Flavobacterium johnsoniae Fjoh_4057 – Hemerythrin HHE cation binding domain protein

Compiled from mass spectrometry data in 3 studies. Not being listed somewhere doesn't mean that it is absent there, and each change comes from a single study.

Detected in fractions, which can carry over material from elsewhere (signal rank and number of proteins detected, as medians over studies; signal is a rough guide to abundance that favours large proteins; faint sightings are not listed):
cultured cells, soluble fraction; #51 of 2400 (1 study)
cultured cells, membranes; #110 of 1800 (1 study)
cultured cells, outer membrane; #140 of 1800 (1 study)

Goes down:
BamA depletion (aTC removed 6 h) vs BamA induced (with aTC) [membranes of Flavobacterium johnsoniae UW101 bamA depletion strain grown in CYE medium]: 12-fold (n=3)